## Arrb2 – Beta-arrestin-2, Rattus norvegicus [P29067]

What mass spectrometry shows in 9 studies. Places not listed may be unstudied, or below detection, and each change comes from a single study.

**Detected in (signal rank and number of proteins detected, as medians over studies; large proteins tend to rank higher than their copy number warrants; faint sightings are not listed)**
cultured neuronal cells; #2900 of 6300 (1 study)
frontal cortex; #3200 of 6700 (1 study)
spinal cord; #3200 of 5500 (2 studies, 3000 to 3300)
heart primordium; #3900 of 7200 (1 study)
NR8383 cells; #3900 of 6000 (1 study)
heart; #4200 of 6700 (1 study)
INS-1E cells; #5800 of 10000 (1 study)

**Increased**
lung tissue of rats; 3 h after oleic acid vs before treatment: 1.8-fold (n=3)

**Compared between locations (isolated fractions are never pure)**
Rattus norvegicus INS-1E cells; membrane fraction vs total lysate: 1.6-fold higher (n=3)